## Caenorhabditis elegans CELE_R13A5.10 – CMP/dCMP-type deaminase domain-containing protein [Q95Y87]

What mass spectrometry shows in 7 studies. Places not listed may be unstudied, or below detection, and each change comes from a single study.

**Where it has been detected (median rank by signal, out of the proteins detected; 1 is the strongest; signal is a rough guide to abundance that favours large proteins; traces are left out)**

- dauer larva; rank 1500 of 3100 (1 study)
- larva; rank 1800 of 3300 (1 study)
- whole body; rank 2500 of 4900 (2 studies, 2300 to 2700)
- whole organism; rank 2500 of 4800 (2 studies, 1600 to 3500)
- whole animal; rank 3200 of 6000 (1 study)

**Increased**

- whole adult C. elegans worms; day 5 vs day 1 of adulthood, wild type: 2-fold (n=4)
- whole adult C. elegans worms; daf-2(e1370) vs wild type, both at day 15 of adulthood: 2.2-fold (n=4)

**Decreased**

- whole adult C. elegans worms; day 15 vs day 1 of adulthood, wild type: 1.5-fold (n=4)
- whole adult Caenorhabditis elegans worms fed E. coli HT115; adult day 12 vs adult day 2, both control RNAi: 1.9-fold (n=5)